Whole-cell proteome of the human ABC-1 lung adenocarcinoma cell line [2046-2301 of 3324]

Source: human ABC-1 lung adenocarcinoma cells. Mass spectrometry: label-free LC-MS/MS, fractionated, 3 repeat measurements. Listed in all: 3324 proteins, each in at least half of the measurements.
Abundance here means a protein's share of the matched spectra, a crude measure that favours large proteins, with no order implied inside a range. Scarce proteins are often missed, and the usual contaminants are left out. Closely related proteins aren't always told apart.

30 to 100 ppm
  ACSL1 (Long-chain-fatty-acid--CoA ligase 1)
  ACSL4 (Long-chain-fatty-acid--CoA ligase 4)
  ACTR1A (Alpha-centractin)
  ADGRF5 (Adhesion G protein-coupled receptor F5)
  AKAP8 (A-kinase anchor protein 8)
  ALDH3A2 (Aldehyde dehydrogenase family 3 member A2)
  AP3D1 (AP-3 complex subunit delta-1)
  ARMC10 (Armadillo repeat-containing protein 10)
  ARPC5L (Actin-related protein 2/3 complex subunit 5-like protein)
  ATG3 (Ubiquitin-like-conjugating enzyme ATG3)
  ATP13A1 (Endoplasmic reticulum transmembrane helix translocase)
  ATP5IF1 (ATPase inhibitor, mitochondrial)
  ATP6V1F (V-type proton ATPase subunit F)
  BCAP29 (B-cell receptor-associated protein 29)
  BCL10 (B-cell lymphoma/leukemia 10)
  BCL2L1 (Bcl-2-like protein 1)
  BLOC1S1 (Biogenesis of lysosome-related organelles complex 1 subunit 1)
  BLOC1S3 (Biogenesis of lysosome-related organelles complex 1 subunit 3)
  BROX (BRO1 domain-containing protein BROX)
  CAMK2G (Calcium/calmodulin-dependent protein kinase type II subunit gamma)
  CCDC127 (Coiled-coil domain-containing protein 127)
  CDC42EP3 (Cdc42 effector protein 3)
  CDCA8 (Borealin)
  CDK9 (Cyclin-dependent kinase 9)
  CELF1 (CUGBP Elav-like family member 1)
  CFAP20 (Cilia- and flagella-associated protein 20)
  CHCHD4 (Mitochondrial intermembrane space import and assembly protein 40)
  CHMP3 (Charged multivesicular body protein 3)
  CLDN6 (Claudin-6)
  CLNS1A (Methylosome subunit pICln)
  COA7 (Cytochrome c oxidase assembly factor 7)
  COG3 (Conserved oligomeric Golgi complex subunit 3)
  COL1A1 (Collagen alpha-1(I) chain)
  COTL1 (Coactosin-like protein)
  COX4I1 (Cytochrome c oxidase subunit 4 isoform 1, mitochondrial)
  COX7A2 (Cytochrome c oxidase subunit 7A2, mitochondrial)
  CPPED1 (Serine/threonine-protein phosphatase CPPED1)
  CRYL1 (Lambda-crystallin homolog)
  CST3 (Cystatin-C)
  CTSA (Lysosomal protective protein)
  CTTNBP2NL (CTTNBP2 N-terminal-like protein)
  CYB5A (Cytochrome b5)
  CYSRT1 (Cysteine-rich tail protein 1)
  DCTN5 (Dynactin subunit 5)
  DCUN1D5 (DCN1-like protein 5)
  DHRS4 (Dehydrogenase/reductase SDR family member 4)
  DIS3 (Exosome complex exonuclease RRP44)
  DLGAP4 (Disks large-associated protein 4)
  DMAC2L (ATP synthase subunit s, mitochondrial)
  DNAJC19 (Mitochondrial import inner membrane translocase subunit TIM14)
  DTD1 (D-aminoacyl-tRNA deacylase 1)
  DYNLRB1 (Dynein light chain roadblock-type 1)
  EHMT1 (Histone-lysine N-methyltransferase EHMT1)
  EIF2B2 (Translation initiation factor eIF2B subunit beta)
  ELOVL1 (Very long chain fatty acid elongase 1)
  ENSA (Alpha-endosulfine)
  EPN1 (Epsin-1)
  EXOSC4 (Exosome complex component RRP41)
  EXOSC8 (Exosome complex component RRP43)
  F3 (Tissue factor)
  FKBP9 (Peptidyl-prolyl cis-trans isomerase FKBP9)
  FTH1 (Ferritin heavy chain)
  FYTTD1 (UAP56-interacting factor)
  GALNT2 (Polypeptide N-acetylgalactosaminyltransferase 2)
  GALNT5 (Polypeptide N-acetylgalactosaminyltransferase 5)
  GATC (Glutamyl-tRNA(Gln) amidotransferase subunit C, mitochondrial)
  GCA (Grancalcin)
  GCLM (Glutamate--cysteine ligase regulatory subunit)
  GIGYF2 (GRB10-interacting GYF protein 2)
  GLB1 (Beta-galactosidase)
  GNG5 (Guanine nucleotide-binding protein G(I)/G(S)/G(O) subunit gamma-5)
  GNL1 (Guanine nucleotide-binding protein-like 1)
  GOLIM4 (Golgi integral membrane protein 4)
  GPSM1 (G-protein-signaling modulator 1)
  GRB2 (Growth factor receptor-bound protein 2)
  GRSF1 (G-rich sequence factor 1)
  GTPBP1 (GTP-binding protein 1)
  GUK1 (Guanylate kinase)
  HDAC2 (Histone deacetylase 2)
  HDDC2 (5'-deoxynucleotidase HDDC2)
  HDGFL2 (Hepatoma-derived growth factor-related protein 2)
  HINT1 (Adenosine 5'-monophosphoramidase HINT1)
  HNRNPH2 (Heterogeneous nuclear ribonucleoprotein H2)
  HSBP1 (Heat shock factor-binding protein 1)
  HSPBP1 (Hsp70-binding protein 1)
  IBA57 (Iron-sulfur cluster assembly factor IBA57, mitochondrial)
  IMPA1 (Inositol monophosphatase 1)
  KDM1A (Lysine-specific histone demethylase 1A)
  KPNA1 (Importin subunit alpha-5)
  LAMA5 (Laminin subunit alpha-5)
  LAMTOR5 (Ragulator complex protein LAMTOR5)
  LBR (Delta(14)-sterol reductase LBR)
  LCN2 (Neutrophil gelatinase-associated lipocalin)
  LEMD3 (Inner nuclear membrane protein Man1)
  LGMN (Legumain)
  LHPP (Phospholysine phosphohistidine inorganic pyrophosphate phosphatase)
  LRRC20 (Leucine-rich repeat-containing protein 20)
  LSM8 (U6 snRNA-associated Sm-like protein LSm8)
  MAGOH (Protein mago nashi homolog)
  MAGT1 (Dolichyl-diphosphooligosaccharide--protein glycosyltransferase subunit MAGT1)
  MAN1B1 (Endoplasmic reticulum mannosyl-oligosaccharide 1,2-alpha-mannosidase)
  MAP2K2 (Dual specificity mitogen-activated protein kinase kinase 2)
  MARK2 (Serine/threonine-protein kinase MARK2)
  MCAM (Cell surface glycoprotein MUC18)
  MCRIP1 (Mapk-regulated corepressor-interacting protein 1)
  MEAK7 (MTOR-associated protein MEAK7)
  MECP2 (Methyl-CpG-binding protein 2)
  MFF (Mitochondrial fission factor)
  MIEN1 (Migration and invasion enhancer 1)
  MORF4L1 (Mortality factor 4-like protein 1)
  MPHOSPH6 (M-phase phosphoprotein 6)
  MRPL15 (Large ribosomal subunit protein uL15m)
  MRPL53 (Large ribosomal subunit protein mL53)
  MRPS2 (Small ribosomal subunit protein uS2m)
  MRPS25 (Small ribosomal subunit protein mS25)
  MRPS34 (Small ribosomal subunit protein mS34)
  MTHFD2 (Bifunctional methylenetetrahydrofolate dehydrogenase/cyclohydrolase, mitochondrial)
  MYO18A (Unconventional myosin-XVIIIa)
  MYO9B (Unconventional myosin-IXb)
  NADSYN1 (Glutamine-dependent NAD(+) synthetase)
  NCEH1 (Neutral cholesterol ester hydrolase 1)
  NDRG1 (Protein NDRG1)
  NDUFAF2 (NADH dehydrogenase [ubiquinone] 1 alpha subcomplex assembly factor 2)
  NDUFB8 (NADH dehydrogenase [ubiquinone] 1 beta subcomplex subunit 8, mitochondrial)
  NDUFS2 (NADH dehydrogenase [ubiquinone] iron-sulfur protein 2, mitochondrial)
  NDUFS8 (NADH dehydrogenase [ubiquinone] iron-sulfur protein 8, mitochondrial)
  NIFK (MKI67 FHA domain-interacting nucleolar phosphoprotein)
  NIPSNAP2 (Protein NipSnap homolog 2)
  NLN (Neurolysin, mitochondrial)
  NMI (N-myc-interactor)
  NOL3 (Nucleolar protein 3)
  NSMCE2 (E3 SUMO-protein ligase NSE2)
  NSMCE3 (Non-structural maintenance of chromosomes element 3 homolog)
  NUDCD3 (NudC domain-containing protein 3)
  NUDT15 (Nucleotide triphosphate diphosphatase NUDT15)
  NUDT16 (U8 snoRNA-decapping enzyme)
  OGT (UDP-N-acetylglucosamine--peptide N-acetylglucosaminyltransferase 110 kDa subunit)
  OTUD6B (Deubiquitinase OTUD6B)
  P3H1 (Prolyl 3-hydroxylase 1)
  PAF1 (RNA polymerase II-associated factor 1 homolog)
  PALM2AKAP2 (PALM2-AKAP2 fusion protein)
  PDLIM2 (PDZ and LIM domain protein 2)
  PDP1 ([Pyruvate dehydrogenase [acetyl-transferring]]-phosphatase 1, mitochondrial)
  PDPR (Pyruvate dehydrogenase phosphatase regulatory subunit, mitochondrial)
  PEX16 (Peroxisomal membrane protein PEX16)
  PFDN2 (Prefoldin subunit 2)
  PIP4K2C (Phosphatidylinositol 5-phosphate 4-kinase type-2 gamma)
  PLGRKT (Plasminogen receptor (KT))
  POLD3 (DNA polymerase delta subunit 3)
  POLDIP2 (Polymerase delta-interacting protein 2)
  POLR2C (DNA-directed RNA polymerase II subunit RPB3)
  PPP1R8 (Nuclear inhibitor of protein phosphatase 1)
  PPP2R1B (Serine/threonine-protein phosphatase 2A 65 kDa regulatory subunit A beta isoform)
  PRKAG1 (5'-AMP-activated protein kinase subunit gamma-1)
  PRKAR1A (cAMP-dependent protein kinase type I-alpha regulatory subunit)
  PRKCD (Protein kinase C delta type)
  PRMT1 (Protein arginine N-methyltransferase 1)
  PSMB10 (Proteasome subunit beta type-10)
  PTGFRN (Prostaglandin F2 receptor negative regulator)
  PTGR2 (Prostaglandin reductase 2)
  PTPN1 (Tyrosine-protein phosphatase non-receptor type 1)
  PUDP (Pseudouridine-5'-phosphatase)
  PURA (Transcriptional activator protein Pur-alpha)
  QKI (KH domain-containing RNA-binding protein QKI)
  RAB13 (Ras-related protein Rab-13)
  RANBP9 (Ran-binding protein 9)
  RAP1GDS1 (Rap1 GTPase-GDP dissociation stimulator 1)
  RCN2 (Reticulocalbin-2)
  RFC3 (Replication factor C subunit 3)
  RO60 (RNA-binding protein RO60)
  RPIA (Ribose-5-phosphate isomerase)
  RPL32 (Large ribosomal subunit protein eL32)
  RPLP1 (Large ribosomal subunit protein P1)
  RPRD1A (Regulation of nuclear pre-mRNA domain-containing protein 1A)
  RPS15 (Small ribosomal subunit protein uS19)
  RPS26 (Small ribosomal subunit protein eS26)
  RTCA (RNA 3'-terminal phosphate cyclase)
  RWDD1 (RWD domain-containing protein 1)
  SCPEP1 (Retinoid-inducible serine carboxypeptidase)
  SDF2L1 (Stromal cell-derived factor 2-like protein 1)
  SDR39U1 (Epimerase family protein SDR39U1)
  SDSL (Serine dehydratase-like)
  SEC24D (Protein transport protein Sec24D)
  SEPHS1 (Selenide, water dikinase 1)
  SERF2 (Small EDRK-rich factor 2)
  SF3B5 (Splicing factor 3B subunit 5)
  SFT2D3 (Vesicle transport protein SFT2C)
  SGPL1 (Sphingosine-1-phosphate lyase 1)
  SHROOM3 (Protein Shroom3)
  SIN3A (Paired amphipathic helix protein Sin3a)
  SIRT5 (NAD-dependent protein deacylase sirtuin-5, mitochondrial)
  SLAIN2 (SLAIN motif-containing protein 2)
  SLC37A4 (Glucose-6-phosphate exchanger SLC37A4)
  SLC39A11 (Zinc transporter ZIP11)
  SLX9 (Ribosome biogenesis protein SLX9 homolog)
  SMARCD2 (SWI/SNF-related matrix-associated actin-dependent regulator of chromatin subfamily D member 2)
  SMNDC1 (Survival of motor neuron-related-splicing factor 30)
  SNW1 (SNW domain-containing protein 1)
  SNX3 (Sorting nexin-3)
  SNX6 (Sorting nexin-6)
  SPC24 (Kinetochore protein Spc24)
  SPRYD4 (SPRY domain-containing protein 4)
  SPTLC1 (Serine palmitoyltransferase 1)
  SRP14 (Signal recognition particle 14 kDa protein)
  SRXN1 (Sulfiredoxin-1)
  SSRP1 (FACT complex subunit SSRP1)
  ST14 (Suppressor of tumorigenicity 14 protein)
  STARD10 (START domain-containing protein 10)
  STK24 (Serine/threonine-protein kinase 24)
  STX3 (Syntaxin-3)
  SUCLA2 (Succinate--CoA ligase [ADP-forming] subunit beta, mitochondrial)
  SUPT6H (Transcription elongation factor SPT6)
  TACO1 (Translational activator of cytochrome c oxidase 1)
  TBL1XR1 (F-box-like/WD repeat-containing protein TBL1XR1)
  TIMM23/TIMM23B (Mitochondrial import inner membrane translocase subunit Tim23)
  TIMM8A (Mitochondrial import inner membrane translocase subunit Tim8 A)
  TMBIM1 (Protein lifeguard 3)
  TMED7 (Transmembrane emp24 domain-containing protein 7)
  TMEM106B (Transmembrane protein 106B)
  TMEM245 (Transmembrane protein 245)
  TMEM33 (Transmembrane protein 33)
  TMEM41B (Transmembrane protein 41B)
  TMF1 (TATA element modulatory factor)
  TMUB1 (Transmembrane and ubiquitin-like domain-containing protein 1)
  TNFAIP2 (Tumor necrosis factor alpha-induced protein 2)
  TNFAIP8 (Tumor necrosis factor alpha-induced protein 8)
  TNPO3 (Transportin-3)
  TOMM34 (Mitochondrial import receptor subunit TOM34)
  TPBG (Trophoblast glycoprotein)
  TRAPPC3 (Trafficking protein particle complex subunit 3)
  TRIM47 (E3 ubiquitin-protein ligase TRIM47)
  TTBK1 (Tau-tubulin kinase 1)
  TTC19 (Tetratricopeptide repeat protein 19, mitochondrial)
  TTC9 (Tetratricopeptide repeat protein 9A)
  TTC9C (Tetratricopeptide repeat protein 9C)
  U2AF1 (Splicing factor U2AF 35 kDa subunit)
  U2AF2 (Splicing factor U2AF 65 kDa subunit)
  UBE2H (Ubiquitin-conjugating enzyme E2 H)
  UBE4A (Ubiquitin conjugation factor E4 A)
  UBL3 (Ubiquitin-like protein 3)
  UQCR10 (Cytochrome b-c1 complex subunit 9)
  USP39 (Ubiquitin carboxyl-terminal hydrolase 39)
  USP7 (Ubiquitin carboxyl-terminal hydrolase 7)
  UTP14A (U3 small nucleolar RNA-associated protein 14 homolog A)
  UTP18 (U3 small nucleolar RNA-associated protein 18 homolog)
  VCPIP1 (Deubiquitinating protein VCPIP1)
  VPS25 (Vacuolar protein-sorting-associated protein 25)
  VPS4A (Vacuolar protein sorting-associated protein 4A)
  VPS4B (Vacuolar protein sorting-associated protein 4B)
  VSNL1 (Visinin-like protein 1)
  WDR70 (WD repeat-containing protein 70)
  XPO7 (Exportin-7)
  XRCC1 (DNA repair protein XRCC1)
  ZC3HAV1 (Zinc finger CCCH-type antiviral protein 1)
  ZNF207 (BUB3-interacting and GLEBS motif-containing protein ZNF207)
  ZNRF2 (E3 ubiquitin-protein ligase ZNRF2)